**Succinate dehydrogenase assembly factor 4, mitochondrial (SDHAF4), Sus scrofa**

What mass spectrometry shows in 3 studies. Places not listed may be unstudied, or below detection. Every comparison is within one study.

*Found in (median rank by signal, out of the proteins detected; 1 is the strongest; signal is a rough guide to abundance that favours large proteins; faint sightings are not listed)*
* anterior pituitary cells  #2500 of 6400 (1 study)
* longissimus dorsi muscle  #2300 of 5100 (1 study)
* pancreas  #3500 of 6900 (1 study)

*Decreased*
* longissimus dorsi muscle of small-body Lijiang pigs | 6 months vs 0 months old, small-body Lijiang pigs | quantified only in small 0 mo (n=3)